# Protein content of mouse metaphase II oocytes with intact zona pellucida [1-230 of 3000]

Metaphase II oocytes are mature, ovulated mouse eggs arrested in the second meiotic division while they wait for fertilization. They carry a large store of maternal proteins that support the first steps of embryo development. The oocytes here were analysed with their zona pellucida, the glycoprotein coat around the egg, still in place. Each sample was measured by label-free data-independent acquisition mass spectrometry.

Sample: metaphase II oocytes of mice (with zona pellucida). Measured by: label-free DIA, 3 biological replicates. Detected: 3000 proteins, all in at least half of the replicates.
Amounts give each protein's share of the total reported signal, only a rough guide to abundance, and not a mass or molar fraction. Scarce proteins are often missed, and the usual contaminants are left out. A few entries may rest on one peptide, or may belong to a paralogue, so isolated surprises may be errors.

| rank | gene name | share (%) |
| --- | --- | --- |
| 1 | Padi6 | 3.3 |
| 2 | Tle6 | 2.8 |
| 3 | Zp2 | 2.4 |
| 4 | Zp3 | 2.2 |
| 5 | Ldhb | 2.2 |
| 6 | Ooep | 1.9 |
| 7 | Actg1 | 1.8 |
| 8 | Prdx1 | 1.8 |
| 9 | Hspa8 | 1.6 |
| 10 | Uhrf1 | 1.3 |
| 11 | Khdc3 | 1.3 |
| 12 | Eef1a1 | 1.2 |
| 13 | Pkm | 1.1 |
| 14 | Uchl1 | 1.1 |
| 15 | Hsp90b1 | 1 |
| 16 | Nlrp14 | 1 |
| 17 | Dnmt1 | 0.93 |
| 18 | Rps27a | 0.86 |
| 19 | Gapdh | 0.84 |
| 20 | Pdia3 | 0.83 |
| 21 | Hsp90ab1 | 0.81 |
| 22 | Nlrp5 | 0.8 |
| 23 | Tubb4b | 0.8 |
| 24 | Tuba1c | 0.77 |
| 25 | Pla2g4c | 0.74 |
| 26 | Hspa5 | 0.71 |
| 27 | Npm2 | 0.69 |
| 28 | Hsp90aa1 | 0.66 |
| 29 | Gyg1 | 0.64 |
| 30 | G6pdx | 0.62 |
| 31 | Bpgm | 0.52 |
| 32 | Nlrp4f | 0.51 |
| 33 | Pebp1 | 0.5 |
| 34 | Pecr | 0.49 |
| 35 | Vcp | 0.49 |
| 36 | Tubb2b | 0.44 |
| 37 | Gdpd1 | 0.44 |
| 38 | Akr1b1 | 0.43 |
| 39 | Prdx2 | 0.42 |
| 40 | Nudt5 | 0.41 |
| 41 | Ckb | 0.41 |
| 42 | Ywhag | 0.4 |
| 43 | Hspe1 | 0.39 |
| 44 | Ldha | 0.38 |
| 45 | Fbxw19 | 0.38 |
| 46 | Ftdc1 | 0.37 |
| 47 | Ran | 0.37 |
| 48 | Nlrp2 | 0.36 |
| 49 | Ywhaz | 0.35 |
| 50 | Rdx | 0.34 |
| 51 | Cfl1 | 0.34 |
| 52 | Eef2 | 0.34 |
| 53 | Fbxw28 | 0.31 |
| 54 | Prss3b | 0.3 |
| 55 | Calr | 0.29 |
| 56 | Sugt1 | 0.29 |
| 57 | P4hb | 0.29 |
| 58 | Zbed3 | 0.28 |
| 59 | Dsp | 0.28 |
| 60 | Aldoa | 0.28 |
| 61 | Ube2d3 | 0.27 |
| 62 | Spin1 | 0.27 |
| 63 | Gdf9 | 0.26 |
| 64 | Akr1a1 | 0.26 |
| 65 | Anxa7 | 0.26 |
| 66 | Nlrp4a | 0.26 |
| 67 | Skp1 | 0.26 |
| 68 | Aldh9a1 | 0.24 |
| 69 | Aldh2 | 0.23 |
| 70 | Nlrp9b | 0.23 |
| 71 | Atp5f1a | 0.23 |
| 72 | Nudc | 0.22 |
| 73 | Reps1 | 0.21 |
| 74 | Astl | 0.21 |
| 75 | Hspd1 | 0.21 |
| 76 | Gdi2 | 0.2 |
| 77 | Igf2bp2 | 0.2 |
| 78 | Cltc | 0.2 |
| 79 | Acat1 | 0.2 |
| 80 | Aass | 0.2 |
| 81 | Zp1 | 0.2 |
| 82 | Hsph1 | 0.2 |
| 83 | Mdh2 | 0.2 |
| 84 | Fbxw24 | 0.19 |
| 85 | Fbxw21 | 0.19 |
| 86 | Fbxw26 | 0.19 |
| 87 | Ywhab | 0.19 |
| 88 | Cryl1 | 0.18 |
| 89 | Nim1k | 0.18 |
| 90 | Ogdhl | 0.18 |
| 91 | Eif4a1 | 0.18 |
| 92 | Eno1 | 0.18 |
| 93 | Ddb1 | 0.18 |
| 94 | Aldh7a1 | 0.18 |
| 95 | Ybx2 | 0.18 |
| 96 | Paox | 0.18 |
| 97 | Rab11b | 0.17 |
| 98 | Ftdc2 | 0.16 |
| 99 | Vat1 | 0.16 |
| 100 | Eloc | 0.16 |
| 101 | Dppa5a | 0.16 |
| 102 | Slc25a5 | 0.16 |
| 103 | Oas1e | 0.15 |
| 104 | Gsta1 | 0.15 |
| 105 | Lcp1 | 0.15 |
| 106 | Adss2 | 0.15 |
| 107 | H2ac4/H2ac6/H2ac7/… | 0.15 |
| 108 | Cul1 | 0.15 |
| 109 | Ywhaq | 0.15 |
| 110 | Sod1 | 0.15 |
| 111 | H2bc7/H2bc9/H2bc4/… | 0.14 |
| 112 | Dld | 0.13 |
| 113 | Gm5478 | 0.13 |
| 114 | Prdx5 | 0.13 |
| 115 | Eef1d | 0.13 |
| 116 | Oas1c | 0.13 |
| 117 | Miox | 0.13 |
| 118 | Actb | 0.12 |
| 119 | Tbca | 0.12 |
| 120 | Ezhip | 0.12 |
| 121 | Mvp | 0.12 |
| 122 | Hspa9 | 0.12 |
| 123 | Gstm5 | 0.12 |
| 124 | Atp5f1b | 0.12 |
| 125 | Nsf | 0.12 |
| 126 | Ddx19a | 0.11 |
| 127 | Calm1/Calm2/Calm3 | 0.11 |
| 128 | Gsta4 | 0.11 |
| 129 | Wdr1 | 0.11 |
| 130 | Cct8 | 0.11 |
| 131 | Plaa | 0.11 |
| 132 | Tkt | 0.11 |
| 133 | Mtmr14 | 0.11 |
| 134 | Rufy1 | 0.11 |
| 135 | Dlst | 0.11 |
| 136 | Kpnb1 | 0.1 |
| 137 | Arg2 | 0.1 |
| 138 | Gps1 | 0.1 |
| 139 | Tpd52 | 0.1 |
| 140 | Cand1 | 0.1 |
| 141 | Uba1 | 0.1 |
| 142 | Cct4 | 0.099 |
| 143 | Nsfl1c | 0.097 |
| 144 | Tubb6 | 0.096 |
| 145 | Obox1 | 0.093 |
| 146 | Jup | 0.093 |
| 147 | Slc25a31 | 0.091 |
| 148 | Isyna1 | 0.091 |
| 149 | Pfn1 | 0.091 |
| 150 | Psmd9 | 0.091 |
| 151 | Cs | 0.09 |
| 152 | Hspa1b/Hspa1a | 0.09 |
| 153 | Ak4 | 0.09 |
| 154 | Slc25a3 | 0.09 |
| 155 | Bin2 | 0.09 |
| 156 | Ppia | 0.089 |
| 157 | H3-5/H3-3a | 0.089 |
| 158 | Lsm14b | 0.089 |
| 159 | Map3k19 | 0.088 |
| 160 | Pdia6 | 0.088 |
| 161 | Fbxw18 | 0.086 |
| 162 | Cep192 | 0.085 |
| 163 | Tcp1 | 0.084 |
| 164 | Otub1 | 0.083 |
| 165 | Ggct | 0.083 |
| 166 | Gda | 0.082 |
| 167 | Ddx6 | 0.082 |
| 168 | Apeh | 0.081 |
| 169 | Arhgdia | 0.081 |
| 170 | Insrr | 0.08 |
| 171 | Eef1g | 0.08 |
| 172 | Eif5a | 0.08 |
| 173 | Idh3a | 0.079 |
| 174 | Oog4 | 0.079 |
| 175 | St13 | 0.078 |
| 176 | Cct2 | 0.078 |
| 177 | Vapa | 0.077 |
| 178 | Rps9 | 0.077 |
| 179 | Rps25 | 0.077 |
| 180 | Gpi | 0.076 |
| 181 | Cct7 | 0.076 |
| 182 | Kpna2 | 0.075 |
| 183 | Eef1b | 0.075 |
| 184 | Pdcd6ip | 0.075 |
| 185 | Rab1a | 0.074 |
| 186 | Fxr1 | 0.073 |
| 187 | Pabpc1l | 0.073 |
| 188 | H4c1 | 0.073 |
| 189 | Pdia4 | 0.073 |
| 190 | Prkcsh | 0.073 |
| 191 | Pafah1b3 | 0.073 |
| 192 | D6Ertd527e | 0.072 |
| 193 | Gmds | 0.071 |
| 194 | Hyou1 | 0.071 |
| 195 | Immt | 0.071 |
| 196 | Lonp1 | 0.071 |
| 197 | Psmd5 | 0.07 |
| 198 | Tmem14c | 0.07 |
| 199 | Rab7a | 0.07 |
| 200 | Pycr3 | 0.07 |
| 201 | Rpl8 | 0.069 |
| 202 | Thop1 | 0.069 |
| 203 | Fabp5 | 0.069 |
| 204 | Map4 | 0.068 |
| 205 | Pdcd5 | 0.068 |
| 206 | Ak2 | 0.068 |
| 207 | Myh9 | 0.068 |
| 208 | Rpl13 | 0.067 |
| 209 | Bcl2l10 | 0.067 |
| 210 | Phb1 | 0.067 |
| 211 | Zfp57 | 0.066 |
| 212 | Gatd3 | 0.066 |
| 213 | Cfl2 | 0.066 |
| 214 | Atp5if1 | 0.066 |
| 215 | Hsd17b4 | 0.066 |
| 216 | Nasp | 0.065 |
| 217 | Akr7a2 | 0.064 |
| 218 | Dnm1l | 0.063 |
| 219 | Ddost | 0.063 |
| 220 | Ogdh | 0.063 |
| 221 | Rpl15 | 0.062 |
| 222 | Tubb5 | 0.062 |
| 223 | Arf5 | 0.062 |
| 224 | Atp6v1b2 | 0.062 |
| 225 | Ptma | 0.061 |
| 226 | Stip1 | 0.061 |
| 227 | Naxe | 0.061 |
| 228 | Copa | 0.061 |
| 229 | Atp5pb | 0.06 |
| 230 | Afg3l2 | 0.059 |

The top of the list is dominated by maternal-effect proteins of the subcortical maternal complex (Padi6, Tle6, Ooep, Khdc3, Nlrp5) together with Nlrp14, Npm2, Dnmt1 and Uhrf1. Zp2 and Zp3, the main glycoproteins of the zona pellucida, are among the five most abundant proteins. Ldhb is far more abundant than Ldha.